**dcaf-13 DDB1- and CUL4-associated factor 13, Caenorhabditis elegans [Q23494]**

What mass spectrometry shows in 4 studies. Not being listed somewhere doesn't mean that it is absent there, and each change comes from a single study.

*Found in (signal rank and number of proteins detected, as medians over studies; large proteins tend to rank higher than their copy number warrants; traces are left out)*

whole animal; no. 2000 of 4700 (2 studies)
whole organism; no. 2700 of 5200 (2 studies, 2400 to 3100)

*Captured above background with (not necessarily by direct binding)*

UV-crosslinked vs non-crosslinked oligo(dT) capture, wild type — oligo(dT) pull-downs from young adult wild-type Caenorhabditis elegans worms — quantified only in WT crosslinked (n=2)